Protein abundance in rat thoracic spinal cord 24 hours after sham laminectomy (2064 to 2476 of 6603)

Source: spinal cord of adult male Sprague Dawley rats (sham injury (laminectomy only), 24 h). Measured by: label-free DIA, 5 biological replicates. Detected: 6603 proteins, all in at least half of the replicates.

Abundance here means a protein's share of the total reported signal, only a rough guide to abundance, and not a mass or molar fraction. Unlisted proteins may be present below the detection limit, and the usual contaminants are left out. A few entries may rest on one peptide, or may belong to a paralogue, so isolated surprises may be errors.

Ubqln2 (Ubiquilin 2): 56 ppm; Fam177a1 (Family with sequence similarity 177, member A1): 56 ppm; Strap (Serine-threonine kinase receptor-associated protein): 56 ppm; Selenbp1 (Methanethiol oxidase): 56 ppm; Rangap1 (Ran GTPase-activating protein 1): 56 ppm; Cyfip1 (Cytoplasmic FMR1-interacting protein): 56 ppm; Cd82 (CD82 antigen): 56 ppm; Cav1 (Caveolin-1): 56 ppm; Basp1 (Brain acid soluble protein 1): 56 ppm; Sec11c (Signal peptidase complex catalytic subunit SEC11C): 56 ppm; Ap1g1 (AP-1 complex subunit gamma): 56 ppm; Rbbp9 (Serine hydrolase RBBP9): 56 ppm; Hnrnph1 (Heterogeneous nuclear ribonucleoprotein H): 56 ppm; Osbp (Oxysterol-binding protein): 56 ppm; Cops7a (COP9 signalosome subunit 7A): 56 ppm; P16391 (RT1 class I histocompatibility antigen, AA alpha chain): 56 ppm; Cpt2 (Carnitine O-palmitoyltransferase 2, mitochondrial): 56 ppm; Rabl6 (Rab-like protein 6): 56 ppm; Lman2l (Lectin, mannose-binding 2-like): 56 ppm; Ube2z (Ubiquitin-conjugating enzyme E2 Z): 55 ppm; Uba5 (Ubiquitin-like modifier-activating enzyme 5): 55 ppm; Nup85 (Nuclear pore complex protein Nup85): 55 ppm; Hnrnpdl (Heterogeneous nuclear ribonucleoprotein D-like): 55 ppm; Arhgef11 (Rho guanine nucleotide exchange factor 11): 55 ppm; Chchd6 (MICOS complex subunit Mic25): 55 ppm; Ppp2r5e (Serine/threonine-protein phosphatase 2A 56 kDa regulatory subunit): 55 ppm; Ptk7 (Inactive tyrosine-protein kinase 7): 55 ppm; Cnot1 (CCR4-NOT transcription complex subunit 1): 55 ppm; Cox7b (Cytochrome c oxidase subunit 7B, mitochondrial): 55 ppm; Fn3krp (protein-ribulosamine 3-kinase): 55 ppm.
Emc8 (ER membrane protein complex subunit 8): 55 ppm; Iqgap1 (Ras GTPase-activating-like protein IQGAP1): 55 ppm; Gmds (GDP-mannose 4,6 dehydratase): 55 ppm; Gng4 (Guanine nucleotide-binding protein subunit gamma): 55 ppm; Lnpep (Leucyl-cystinyl aminopeptidase): 55 ppm; Prkaa1 (5'-AMP-activated protein kinase catalytic subunit alpha-1): 55 ppm; Ly6h (Lymphocyte antigen 6H): 55 ppm; Stoml2 (Stomatin-like protein 2, mitochondrial): 55 ppm; Gsta4 (Glutathione S-transferase alpha-4): 55 ppm; Hdgf (Hepatoma-derived growth factor): 55 ppm; Anpep (Aminopeptidase N): 55 ppm; Col12a1 (Collagen alpha-1(XII) chain): 55 ppm; Cisd3 (CDGSH iron sulfur domain 3): 55 ppm; Ehd2 (EH domain-containing protein 2): 55 ppm; Snx12 (Sorting nexin 12): 55 ppm; Itfg1 (T-cell immunomodulatory protein): 55 ppm; Nucb1 (Nucleobindin-1): 55 ppm; Sec63 (Translocation protein SEC63 homolog): 55 ppm; Ppil1 (Peptidyl-prolyl cis-trans isomerase): 55 ppm; Clstn1 (Calsyntenin-1): 55 ppm; Mtmr10 (Myotubularin-related protein 10): 55 ppm; Kif21b (Kinesin-like protein KIF21B): 55 ppm; Casp3 (Caspase-3): 55 ppm; Sepsecs (O-phosphoseryl-tRNA(Sec) selenium transferase): 54 ppm; Snrpe (Small nuclear ribonucleoprotein E): 54 ppm; Myo1b (Unconventional myosin-Ib): 54 ppm; Ruvbl2 (RuvB-like helicase): 54 ppm; Ttc1 (Tetratricopeptide repeat protein 1): 54 ppm; Sdhd (Succinate dehydrogenase [ubiquinone] cytochrome b small subunit, mitochondrial): 54 ppm; Camlg (Guided entry of tail-anchored proteins factor CAMLG): 54 ppm.
Carns1 (Carnosine synthase 1): 54 ppm; Trappc10 (Trafficking protein particle complex subunit 10): 54 ppm; Ppp6r3 (Protein phosphatase 6, regulatory subunit 3): 54 ppm; Atg3 (Ubiquitin-like-conjugating enzyme ATG3): 54 ppm; Pla2g7 (Platelet-activating factor acetylhydrolase): 54 ppm; Akap10 (A-kinase anchor protein 10, mitochondrial): 54 ppm; Rps6 (Small ribosomal subunit protein eS6): 54 ppm; Evl (Ena/VASP-like protein): 54 ppm; Gpd1l (Glycerol-3-phosphate dehydrogenase): 54 ppm; Tgfbi (Transforming growth factor-beta-induced protein ig-h3): 54 ppm; Lcp1 (Lymphocyte cytosolic protein 1): 54 ppm; Hibch (3-hydroxyisobutyryl-CoA hydrolase, mitochondrial): 54 ppm; Guk1 (Guanylate kinase): 54 ppm; Nudt4 (Diphosphoinositol polyphosphate phosphohydrolase 2): 54 ppm; Ddx19a (RNA helicase): 54 ppm; Csnk1a1 (Casein kinase I isoform alpha): 54 ppm; Pfas (Phosphoribosylformylglycinamidine synthase): 54 ppm; Rilpl1 (RILP-like protein 1): 54 ppm; Ppp1r14a (Protein phosphatase 1 regulatory subunit 14A): 54 ppm; Iah1 (Isoamyl acetate-hydrolyzing esterase 1 homolog): 54 ppm; Degs1 (Sphingolipid delta(4)-desaturase DES1): 53 ppm; Msmo1 (Methylsterol monooxygenase 1): 53 ppm; Ilvbl (2-hydroxyacyl-CoA lyase 2): 53 ppm; Ranbp2 (E3 SUMO-protein ligase RanBP2): 53 ppm; Cryz (Quinone oxidoreductase): 53 ppm; Vps29 (Vacuolar protein sorting-associated protein 29): 53 ppm; Kgd4 (Alpha-ketoglutarate dehydrogenase subunit 4): 53 ppm; Pex5l (PEX5-related protein): 53 ppm; Rpl7a (Large ribosomal subunit protein eL8): 53 ppm; Glrx (Glutaredoxin-1): 53 ppm.
Pdpr (Pyruvate dehydrogenase phosphatase regulatory subunit, mitochondrial): 53 ppm; Phka2 (Phosphorylase b kinase regulatory subunit): 53 ppm; Ttc5 (Tetratricopeptide repeat protein 5): 53 ppm; Arl1 (ADP-ribosylation factor-like protein 1): 53 ppm; Ccdc88a (Coiled coil domain containing 88A): 53 ppm; Appl1 (DCC-interacting protein 13-alpha): 53 ppm; Rpl26 (Large ribosomal subunit protein uL24): 53 ppm; Ston2 (Stonin-2): 53 ppm; Slmap (Sarcolemmal membrane-associated protein): 53 ppm; Ralgapb (Ral GTPase-activating protein subunit beta): 53 ppm; Anp32b (Acidic leucine-rich nuclear phosphoprotein 32 family member B): 53 ppm; Edc4 (Enhancer of mRNA-decapping protein 4): 53 ppm; Sord (Sorbitol dehydrogenase): 53 ppm; Nedd4l (E3 ubiquitin-protein ligase NEDD4-like): 53 ppm; Rabep1 (Rab GTPase-binding effector protein 1): 52 ppm; Rock1 (Rho-associated protein kinase 1): 52 ppm; Itgav (Integrin alpha-V): 52 ppm; Arpc5 (Actin-related protein 2/3 complex subunit 5): 52 ppm; Abhd16a (Phosphatidylserine lipase ABHD16A): 52 ppm; Skic2 (Superkiller complex protein 2): 52 ppm; Npc2 (NPC intracellular cholesterol transporter 2): 52 ppm; Nav1 (Neuron navigator 1): 52 ppm; Pycr2 (Pyrroline-5-carboxylate reductase 2): 52 ppm; Selenoi (Ethanolaminephosphotransferase 1): 52 ppm; Eif4g1 (Eukaryotic translation initiation factor 4 gamma 1): 52 ppm; Them6 (Protein THEM6): 52 ppm; Pdk2 ([Pyruvate dehydrogenase (acetyl-transferring)] kinase isozyme 2, mitochondrial): 52 ppm; Stxbp5 (Syntaxin-binding protein 5): 52 ppm; Rimkla (N-acetylaspartylglutamate synthase): 52 ppm; Tpr (Nucleoprotein TPR): 52 ppm.
Faf2 (FAS-associated factor 2): 52 ppm; Dctn6 (Dynactin subunit 6): 52 ppm; Opalin (Opalin): 52 ppm; Cpeb2 (Cytoplasmic polyadenylation element binding protein 2): 52 ppm; Tpp1 (Tripeptidyl-peptidase 1): 52 ppm; Myorg (Myogenesis-regulating glycosidase): 52 ppm, seen in 3 of 5; Stambp (STAM-binding protein): 51 ppm; Tsg101 (Tumor susceptibility gene 101 protein): 51 ppm; Dmd (Dystrophin): 51 ppm; Kars1 (Lysine--tRNA ligase): 51 ppm; Gnpda2 (Glucosamine-6-phosphate isomerase): 51 ppm; Syt12 (Synaptotagmin-12): 51 ppm; Sephs2 (Selenide, water dikinase 2): 51 ppm; Eif2b5 (Translation initiation factor eIF2B subunit epsilon): 51 ppm; Nudt3 (Diphosphoinositol polyphosphate phosphohydrolase 1): 51 ppm; Srsf2 (Serine/arginine-rich splicing factor 2): 51 ppm; Ppp1r8 (Nuclear inhibitor of protein phosphatase 1): 51 ppm; Rab8b (Ras-related protein Rab-8B): 51 ppm; Efr3a (Protein EFR3 homolog A): 51 ppm; Psmd8 (26S proteasome non-ATPase regulatory subunit 8): 51 ppm; Timm44 (Mitochondrial import inner membrane translocase subunit TIM44): 51 ppm; Acot2 (Acyl-coenzyme A thioesterase 2, mitochondrial): 51 ppm; Sparc (SPARC): 51 ppm; Ncoa7 (Nuclear receptor coactivator 7): 51 ppm; Lpcat1 (Lysophosphatidylcholine acyltransferase 1): 51 ppm; Pde1b (Dual specificity calcium/calmodulin-dependent 3',5'-cyclic nucleotide phosphodiesterase 1B): 51 ppm; Mta2 (Metastasis associated 1 family, member 2): 51 ppm; Macrod1 (ADP-ribose glycohydrolase MACROD1): 51 ppm; Abcc3 (ATP-binding cassette sub-family C member 3): 51 ppm; Cdk16 (Cyclin-dependent kinase 16): 51 ppm.
Atxn10 (Ataxin-10): 51 ppm; Brox (BRO1 domain-containing protein BROX): 51 ppm; Smap2 (Small ArfGAP2): 51 ppm; Spg7 (Mitochondrial inner membrane m-AAA protease component paraplegin): 51 ppm; Cenpv (Centromere protein V): 51 ppm; Eif3b (Eukaryotic translation initiation factor 3 subunit B): 50 ppm; Asns (Asparagine synthetase [glutamine-hydrolyzing]): 50 ppm; Agrn (Agrin): 50 ppm; Brk1 (Protein BRICK1): 50 ppm; AABR07044383.1 (Ig-like domain-containing protein): 50 ppm; Prep (Prolyl endopeptidase): 50 ppm; Pdxdc1 (Pyridoxal-dependent decarboxylase domain-containing protein 1): 50 ppm; Cpe (Carboxypeptidase E): 50 ppm; Inpp1 (Inositol polyphosphate 1-phosphatase): 50 ppm; Gfpt1 (Glutamine--fructose-6-phosphate aminotransferase [isomerizing] 1): 50 ppm; Rsu1 (Ras suppressor protein 1): 50 ppm; Abcf3 (ATP-binding cassette sub-family F member 3): 50 ppm; Tma7 (Translation machinery associated 7 homolog): 50 ppm; Tsn (Translin): 50 ppm; Samd9 (Sterile alpha motif domain containing 9): 50 ppm; Exoc8 (Exocyst complex component 8): 50 ppm; Rpl39 (Large ribosomal subunit protein eL39): 50 ppm; Cdc42bpb (Serine/threonine-protein kinase MRCK beta): 50 ppm; Rpl18 (Large ribosomal subunit protein eL18): 50 ppm; Ccdc127 (Coiled-coil domain-containing protein 127): 50 ppm; Phkb (Phosphorylase b kinase regulatory subunit): 50 ppm; Exoc5 (Exocyst complex component 5): 50 ppm; Sec61b (Protein transport protein Sec61 subunit beta): 50 ppm; Snx9 (Sorting nexin): 50 ppm; Stxbp5l (Syntaxin binding protein 5L): 50 ppm.
Col3a1 (Collagen alpha-1(III) chain): 50 ppm; Nrxn3 (Neurexin-3): 50 ppm; Dnajb11 (DnaJ homolog subfamily B member 11): 50 ppm; Tmem245 (Transmembrane protein 245): 50 ppm; Dhtkd1 (2-oxoadipate dehydrogenase complex component E1): 50 ppm; Dip2c (Disco-interacting protein 2 homolog C): 49 ppm; ENSRNOG00000067114 (60S ribosomal protein L23a): 49 ppm; Dclk2 (Serine/threonine-protein kinase DCLK2): 49 ppm; Clec2l (C-type lectin domain family 2 member L): 49 ppm; Rragd (Ras-related GTP-binding protein): 49 ppm, seen in 3 of 5; Kcnj16 (Inward rectifier potassium channel 16): 49 ppm; Pcca (Propionyl-CoA carboxylase alpha chain, mitochondrial): 49 ppm; Kpna6 (Importin subunit alpha): 49 ppm; Cab39l (Calcium binding protein 39-like): 49 ppm; Ptms (Parathymosin): 49 ppm; Epn1 (Epsin-1): 49 ppm; Sort1 (Sortilin): 49 ppm; Nudt2 (Bis(5'-nucleosyl)-tetraphosphatase [asymmetrical]): 49 ppm; Ano10 (Anoctamin): 49 ppm; RT1-CE2 (RT1 class I, locus CE2): 49 ppm; Numbl (Numb-like protein): 49 ppm; Prepl (Prolyl endopeptidase-like): 49 ppm; Pcyt1b (Choline-phosphate cytidylyltransferase B): 49 ppm; Fxr2 (FMR1 autosomal homolog 2): 49 ppm; Pbdc1 (Polysaccharide biosynthesis domain containing 1): 49 ppm; Snrnp200 (U5 small nuclear ribonucleoprotein 200 kDa helicase): 49 ppm; Ryr2 (Ryanodine receptor 2): 49 ppm; Pdcd10 (Programmed cell death protein 10): 49 ppm; Jam2 (Junctional adhesion molecule B): 49 ppm; Vps26a (Vacuolar protein sorting-associated protein 26A): 49 ppm.
Kdm1a (Lysine-specific histone demethylase): 49 ppm; Kpna3 (Importin subunit alpha): 49 ppm; Gsr (Glutathione reductase): 48 ppm; Abhd3 (Phospholipase ABHD3): 48 ppm; Gpx1 (Glutathione peroxidase 1): 48 ppm; Caprin1 (Caprin-1): 48 ppm; Ctbp2 (C-terminal-binding protein 2): 48 ppm; Polr2b (DNA-directed RNA polymerase subunit beta): 48 ppm; Vma21 (Vacuolar ATPase assembly factor VMA21): 48 ppm; Ctps1 (CTP synthase): 48 ppm; Exog (Nuclease EXOG, mitochondrial): 48 ppm; Ptgr3 (15-oxoprostaglandin 13-reductase): 48 ppm; Ap3b1 (AP-3 complex subunit beta): 48 ppm; Gjc3 (Gap junction protein): 48 ppm; Ppa2 (inorganic diphosphatase): 48 ppm; Eif3i (Eukaryotic translation initiation factor 3 subunit I): 48 ppm; Rexo2 (Oligoribonuclease, mitochondrial): 48 ppm; Dlg1 (Disks large homolog 1): 48 ppm; Skic3 (Superkiller complex protein 3): 48 ppm; Tars1 (Threonine--tRNA ligase 1, cytoplasmic): 48 ppm; Snx4 (Sorting nexin-4): 48 ppm; Birc6 (Dual E2 ubiquitin-conjugating enzyme/E3 ubiquitin-protein ligase BIRC6): 48 ppm; Vps52 (Vacuolar protein sorting-associated protein 52 homolog): 48 ppm; Map2k6 (mitogen-activated protein kinase kinase): 48 ppm; Myef2 (Myelin expression factor 2): 48 ppm; Abr (Active breakpoint cluster region-related protein): 48 ppm; Cacnb4 (Voltage-dependent L-type calcium channel subunit beta-4): 48 ppm; Ctps2 (CTP synthase 2): 48 ppm; Pigu (GPI-anchor transamidase component PIGU): 48 ppm; Itprid2 (ITPR interacting domain containing 2): 48 ppm.
Cadm1 (Cell adhesion molecule 1): 48 ppm; Gclm (Glutamate--cysteine ligase regulatory subunit): 48 ppm; Fntb (Protein farnesyltransferase subunit beta): 48 ppm; Adgrl2 (Adhesion G protein-coupled receptor L2): 48 ppm; Ezr (Ezrin): 48 ppm; Dag1 (Dystroglycan 1): 48 ppm; Eif3k (Eukaryotic translation initiation factor 3 subunit K): 48 ppm; Txnl4a (N-terminal amino-acid N(alpha)-acetyltransferase NatA): 48 ppm; Npc1 (NPC intracellular cholesterol transporter 1): 48 ppm; Ccdc88c (Coiled-coil domain containing 88C): 47 ppm; Slc30a3 (Probable proton-coupled zinc antiporter SLC30A3): 47 ppm; Xpo1 (Exportin-1): 47 ppm; Ptbp1 (Polypyrimidine tract-binding protein 1): 47 ppm; Dpy19l1 (Protein C-mannosyl-transferase DPY19L1): 47 ppm; Mylk (Myosin light chain kinase, smooth muscle): 47 ppm; Arhgap35 (Rho GTPase-activating protein 35): 47 ppm; Srm (Spermidine synthase): 47 ppm; Cr1l (Complement component receptor 1-like protein): 47 ppm; Miga1 (Mitoguardin 1): 47 ppm; Mri1 (Methylthioribose-1-phosphate isomerase): 47 ppm; Chchd3 (Coiled-coil-helix-coiled-coil-helix domain containing 3): 47 ppm; Acaa1a (3-ketoacyl-CoA thiolase A, peroxisomal): 47 ppm; Rap1gap2 (RAP1 GTPase activating protein 2): 47 ppm; Myl3 (Myosin light chain 3): 47 ppm; Eps15l1 (Epidermal growth factor receptor substrate 15-like 1): 47 ppm; Fabp3 (Fatty acid-binding protein, heart): 47 ppm; Zyg11b (Zyg-11 family member B, cell cycle regulator): 47 ppm; A2m (Alpha-2-macroglobulin): 47 ppm; Jam3 (Junctional adhesion molecule C): 47 ppm; Snx6 (Sorting nexin): 47 ppm.
S1pr1 (Sphingosine 1-phosphate receptor 1): 47 ppm; Kyat3 (Kynurenine--oxoglutarate transaminase 3): 47 ppm; Cops8 (COP9 signalosome complex subunit 8): 47 ppm; Rpl14 (Large ribosomal subunit protein eL14): 47 ppm; Agk (Acylglycerol kinase, mitochondrial): 47 ppm; Hpx (Hemopexin): 47 ppm; Slc8a2 (Sodium/calcium exchanger 2): 47 ppm; Dpm1 (Dolichol-phosphate mannosyltransferase subunit 1): 47 ppm; Hdac2 (Histone deacetylase 2): 47 ppm; Slc25a36 (Solute carrier family 25 member 36): 47 ppm; Ganc (Glucosidase, alpha): 47 ppm, seen in 4 of 5; Micu3 (Calcium uptake protein 3, mitochondrial): 47 ppm; Ak4 (Adenylate kinase 4, mitochondrial): 46 ppm; Glb1 (Beta-galactosidase): 46 ppm; Nrbp2 (Nuclear receptor-binding protein 2): 46 ppm; Fundc2 (FUN14 domain-containing protein 2): 46 ppm; Prmt5 (Protein arginine N-methyltransferase 5): 46 ppm; Rbm8a (RNA-binding protein 8A): 46 ppm; Pacs2 (Phosphofurin acidic cluster sorting protein 2): 46 ppm; Selenot (Thioredoxin reductase-like selenoprotein T): 46 ppm; Srgap3 (SLIT-ROBO Rho GTPase-activating protein 3): 46 ppm; Abi2 (Abl-interactor 2): 46 ppm; Gcn1 (Stalled ribosome sensor GCN1): 46 ppm; Cd34 (CD34 molecule): 46 ppm, seen in 4 of 5; Spcs1 (Signal peptidase complex subunit 1): 46 ppm; Plcb3 (1-phosphatidylinositol 4,5-bisphosphate phosphodiesterase beta-3): 46 ppm; Coq7 (NADPH-dependent 3-demethoxyubiquinone 3-hydroxylase, mitochondrial): 46 ppm; Rps24 (Small ribosomal subunit protein eS24): 46 ppm; Mdp1 (Magnesium-dependent phosphatase 1): 46 ppm; Cdc34 (Cell division cycle 34, ubiqiutin conjugating enzyme): 46 ppm, seen in 3 of 5.
Clcn2 (Chloride channel protein 2): 46 ppm; Mal2 (MAL2A): 46 ppm; Hbs1l (HBS1-like protein): 46 ppm; Tmed9 (Transmembrane emp24 domain-containing protein 9): 46 ppm; Pnpla6 (lysophospholipase): 46 ppm; Wipi2 (WD repeat domain phosphoinositide-interacting protein 2): 46 ppm; Emc1 (ER membrane protein complex subunit 1): 46 ppm; Ipo7 (Importin 7): 45 ppm; Snrpb (Small nuclear ribonucleoprotein-associated protein B): 45 ppm; Armc8 (Armadillo repeat-containing protein 8): 45 ppm; Thumpd3 (tRNA (guanine(6)-N(2))-methyltransferase THUMP3): 45 ppm; Ergic1 (Endoplasmic reticulum-Golgi intermediate compartment protein): 45 ppm; Mesd (LRP chaperone MESD): 45 ppm; Crkl (Crk-like protein): 45 ppm; Mtx3 (Metaxin): 45 ppm; Arfgap3 (ADP-ribosylation factor GTPase-activating protein 3): 45 ppm; Stat3 (Signal transducer and activator of transcription 3): 45 ppm; Gosr2 (Golgi SNAP receptor complex member 2): 45 ppm; Ankrd28 (Serine/threonine-protein phosphatase 6 regulatory ankyrin repeat subunit A): 45 ppm; Vps35l (VPS35 endosomal protein-sorting factor-like): 45 ppm; Rabif (Guanine nucleotide exchange factor MSS4): 45 ppm; Q6MG12 (Uncharacterized protein C6orf136 homolog): 45 ppm; Rbm39 (RNA-binding protein 39): 45 ppm; Abcc4 (ATP-binding cassette subfamily C member 4): 45 ppm; Isoc2a (Isochorismatase domain containing 2A): 45 ppm; Pcyox1l (Pcyox1l protein): 45 ppm; Abhd17b (Alpha/beta hydrolase domain-containing protein 17B): 45 ppm; Eef1e1 (Eukaryotic translation elongation factor 1 epsilon-1): 45 ppm; Nherf2 (Na(+)/H(+) exchange regulatory cofactor NHE-RF2): 45 ppm; Arhgap44 (Rho GTPase-activating protein 44): 45 ppm.
Arap2 (Arf-GAP with Rho-GAP domain, ANK repeat and PH domain-containing protein 2): 45 ppm; Golga7 (Golgin subfamily A member 7): 45 ppm; Hook3 (Protein Hook homolog 3): 45 ppm; Madd (MAP kinase-activating death domain protein): 45 ppm; Src (Proto-oncogene tyrosine-protein kinase Src): 45 ppm; Gm56451 (Predicted gene, 56451): 45 ppm; AABR07016623.1 (Large ribosomal subunit protein eL28): 45 ppm; Mt-co3 (Cytochrome c oxidase subunit 3): 45 ppm; Cryl1 (Lambda-crystallin homolog): 44 ppm; Txnrd2 (Thioredoxin reductase 2, mitochondrial): 44 ppm; Atg2b (Autophagy related 2B): 44 ppm; Vps18 (Vacuolar protein sorting-associated protein 18 homolog): 44 ppm; Trappc11 (Trafficking protein particle complex subunit 11): 44 ppm; Adam11 (ADAM metallopeptidase domain 11): 44 ppm; Dip2b (Disco-interacting protein 2 homolog B): 44 ppm; Gys1 (Glycogen [starch] synthase, muscle): 44 ppm; Prxl2b (Prostamide/prostaglandin F synthase): 44 ppm; Eif6 (Eukaryotic translation initiation factor 6): 44 ppm; Ksr1 (non-specific serine/threonine protein kinase): 44 ppm; Glra1 (Glycine receptor subunit alpha-1): 44 ppm; Ppm1a (Protein phosphatase 1A): 44 ppm; Tmx4 (Thioredoxin-related transmembrane protein 4): 44 ppm; Kyat1 (Kynurenine--oxoglutarate transaminase 1): 44 ppm; Htra2 (Serine protease HTRA2, mitochondrial): 44 ppm; Ddx17 (RNA helicase): 44 ppm; Mtx1 (Metaxin-1): 44 ppm; Ccar2 (Cell cycle and apoptosis regulator 2): 44 ppm; Cmpk2 (UMP-CMP kinase 2, mitochondrial): 44 ppm; Exoc3 (Exocyst complex component 3): 44 ppm; Enpep (Glutamyl aminopeptidase): 44 ppm.
Dmtn (Dematin): 44 ppm; Ipo9 (Importin 9): 44 ppm; Lrrc8a (Volume-regulated anion channel subunit LRRC8A): 44 ppm; Arl2 (ADP-ribosylation factor-like protein 2): 44 ppm; Ankrd13d (Ankyrin repeat domain 13D): 44 ppm; Dtd1 (D-aminoacyl-tRNA deacylase): 44 ppm; Agap3 (ArfGAP with GTPase domain, ankyrin repeat and PH domain 3): 44 ppm; Pde6d (Retinal rod rhodopsin-sensitive cGMP 3',5'-cyclic phosphodiesterase subunit delta): 44 ppm; Q5U2Q3 (Ester hydrolase C11orf54 homolog): 44 ppm; Tmod3 (Tropomodulin 3): 44 ppm; Saraf (Store-operated calcium entry-associated regulatory factor): 44 ppm; Ptdss1 (Phosphatidylserine synthase 1): 43 ppm; Pld3 (5'-3' exonuclease PLD3): 43 ppm; Rdh11 (NADP-retinol dehydrogenase): 43 ppm; Micos10 (MICOS complex subunit Mic10): 43 ppm; Acss3 (Acyl-CoA synthetase short-chain family member 3, mitochondrial): 43 ppm; Cpt1c (Palmitoyl thioesterase CPT1C): 43 ppm; Usp35 (ubiquitinyl hydrolase 1): 43 ppm; Dpp10 (Inactive dipeptidyl peptidase 10): 43 ppm; Rab23 (Ras-related protein Rab-23): 43 ppm; Bles03 (UPF0696 protein C11orf68 homolog): 43 ppm; Mcam (Cell surface glycoprotein MUC18): 43 ppm; Etf1 (Eukaryotic peptide chain release factor subunit 1): 43 ppm; Acyp1 (Acylphosphatase): 43 ppm; Anapc1 (Anaphase promoting complex subunit 1): 43 ppm; Dock7 (Dedicator of cytokinesis 7): 43 ppm; Slc7a10 (Asc-type amino acid transporter 1): 43 ppm; Hnrnph3 (Heterogeneous nuclear ribonucleoprotein H3): 43 ppm; Abi1 (Abl interactor 1): 43 ppm; Nfu1 (NFU1 iron-sulfur cluster scaffold homolog, mitochondrial): 43 ppm.
Dglucy (D-glutamate cyclase, mitochondrial): 43 ppm; Serpina1 (Alpha-1-antiproteinase): 43 ppm; Cpne4 (Copine-4): 43 ppm; Gbe1 (1,4-alpha-glucan branching enzyme): 43 ppm; Timm22 (Mitochondrial import inner membrane translocase subunit Tim22): 43 ppm; Fhit (Bis(5'-adenosyl)-triphosphatase): 43 ppm; Mia3 (Transport and Golgi organization protein 1 homolog): 43 ppm; Hint2 (Histidine triad nucleotide binding protein 2): 43 ppm; Tdrd7 (Tudor domain-containing protein 7): 43 ppm; Cd1d (Antigen-presenting glycoprotein CD1d): 43 ppm; Dnajc27 (DnaJ homolog subfamily C member 27): 43 ppm; Czib (CXXC motif containing zinc binding protein): 43 ppm; Lpcat3 (Lysophospholipid acyltransferase 5): 42 ppm; Dhrs7 (Dehydrogenase/reductase 7): 42 ppm; Abcf2 (ATP-binding cassette sub-family F member 2): 42 ppm; Mogs (Mannosyl-oligosaccharide glucosidase): 42 ppm; Pir (Pirin): 42 ppm; Cln6 (CLN6, transmembrane ER protein): 42 ppm; Agap1 (Arf-GAP with GTPase, ANK repeat and PH domain-containing protein 1): 42 ppm; Wdr47 (WD repeat domain 47): 42 ppm; Prodh (Proline dehydrogenase): 42 ppm; Micu1 (Calcium uptake protein 1, mitochondrial): 42 ppm; Rpl24 (Large ribosomal subunit protein eL24): 42 ppm.